== ARPC2 – Arp2/3 complex 34 kDa subunit in Felis catus ==

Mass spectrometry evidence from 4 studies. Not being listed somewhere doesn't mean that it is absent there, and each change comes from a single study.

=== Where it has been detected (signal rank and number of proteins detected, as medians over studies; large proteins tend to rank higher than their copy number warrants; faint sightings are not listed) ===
* renal cortex — #400 of 2600 (1 study)
* renal medulla — #480 of 2400 (1 study)
* brain — #380 of 1300 (1 study)
* oocytes — #620 of 3200 (1 study)
* blood serum — #570 of 1600 (1 study)